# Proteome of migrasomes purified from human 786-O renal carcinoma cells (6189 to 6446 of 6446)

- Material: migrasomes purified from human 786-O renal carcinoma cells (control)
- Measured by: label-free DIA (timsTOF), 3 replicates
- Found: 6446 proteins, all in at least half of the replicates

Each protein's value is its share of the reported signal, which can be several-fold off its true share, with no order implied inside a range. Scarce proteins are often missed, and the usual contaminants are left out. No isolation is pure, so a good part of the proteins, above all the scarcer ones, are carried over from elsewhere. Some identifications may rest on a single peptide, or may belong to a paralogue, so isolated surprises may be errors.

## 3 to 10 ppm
- ADAMTSL3
- AGTRAP
- ALKBH3
- APBB2
- APOBEC3F
- APTX
- ARHGAP27
- ARL4D
- ASB1
- ATAD5
- ATP2A3
- C1D
- CASP2
- CBARP
- CBR4
- CCAR2
- CCDC127
- CD320
- CD55
- CDK12
- CENPH
- CENPI
- CFAP418
- CHAF1B
- CHN1
- CHTF8
- CLSPN
- COPS9
- CSF1
- DCTN3
- DEPDC1
- DHX32
- DHX40
- DTX2
- DUSP11
- DVL3
- EGFL7
- ELMO1
- ELOF1
- EPCAM
- ERI1
- EXOSC1
- FAM86B2
- FAM98C
- FCHSD1
- FGL2
- FHIP1A
- FIGNL1
- FTSJ1
- GGA2
- GMPR
- GSTT2
- H1-3
- HEXIM1
- HMGN1
- HYAL2
- ICAM2
- ICE2
- IL1R1
- IMPA2
- INTS6
- ITGB1BP1
- ITPKC
- IWS1
- JMJD4
- KCNAB2
- KDELR1
- KIAA0513
- KIAA0930
- KIAA1549
- LIMK2
- LRRC15
- LRRC58
- MAP4K2
- MED1
- MED17
- MFAP1
- MIB2
- MIEF2
- MKRN1
- MLX
- MLXIP
- MMP2
- MPDZ
- MTHFS
- MTMR9
- MVB12A
- NADSYN1
- NAPB
- NEDD1
- NEGR1
- NEK4
- NFATC3
- NFKBIA
- NMNAT1
- NOS1AP
- NRBP2
- NSUN6
- OGFOD1
- OLFML3
- PAAT
- PAF1
- PARP2
- PAXX
- PCLAF
- PCYT1A
- PERP
- PEX10
- PGM5
- PHLDA3
- PIAS2
- PIBF1
- PIGH
- PIKFYVE
- PLEKHO1
- PMM1
- POGZ
- POLR1A
- POLR1F
- POLR3B
- POLR3C
- POT1
- PPP1R13B
- PPP3CB
- PRELID3B
- PSD4
- RAD21
- RAD51C
- RBBP6
- RBM47
- RELB
- RNF10
- RNF128
- RNF13
- RNF141
- RPP30
- SAC3D1
- SAMD4A
- SCLY
- SERPINI1
- SFXN5
- SGCB
- SGTB
- SLC25A23
- SLC35E4
- SLC38A9
- SMPD1
- SP3
- SPAST
- STARD3
- SULT1A3/SULT1A4/SULT1A1
- TAF10
- TAF6L
- TBC1D16
- TBC1D8B
- TIA1
- TMA16
- TMCC3
- TMEM128
- TMEM129
- TMEM164
- TMEM192
- TNKS2
- TNRC6B
- TPRG1L
- TRIM4
- TYW1
- UBE2E1
- USP34
- USP40
- USP48
- UTP14A
- VPS26C
- VPS9D1
- WASH6P
- WDR19
- WDR81
- WNT7B
- WTAP
- XPO4
- ZC3H11B
- ZC3H18
- ZFHX3
- ZNF330

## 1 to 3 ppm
- ACSS2
- ADM
- AGFG2
- APBA3
- APPBP2
- ATP8B2
- BDNF
- C4BPB
- C5orf22
- C6orf120
- CHMP2A
- CLEC4E
- CPA4
- CRYZL1
- CSKMT
- CXCL8
- DDX56
- DENND2B
- DHX35
- ERF
- ESAM
- FAM110B
- FAM111A
- GJA1
- GUCY1B1
- HMGA1
- HROB
- ING5
- IVNS1ABP
- KNL1
- MCOLN3
- MEIS1/MEIS2
- MIS18A
- MORC2
- NBN
- NTM
- OSBPL2
- PHIP
- PIN4
- PLXNB3
- POM121C/POM121
- PPCS
- PRKAG2
- RAB4B
- RELL2
- RNF7
- RPL29
- RPS6KA2
- RPS6KC1
- RTF2
- SCYL3
- SMC5
- SNX24
- SP1
- SPNS2
- SRRM2
- SSH2
- TARBP2
- TMEM14C
- TMEM170A
- TMEM263
- TSR3
- TTC39C
- TTLL5
- UBE2E2
- UNC119B
- USP3
- WIPF1
- YJU2
- ZFP36L2
- ZMYND11
- ZNF148

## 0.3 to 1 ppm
- HMGN4
- NAA30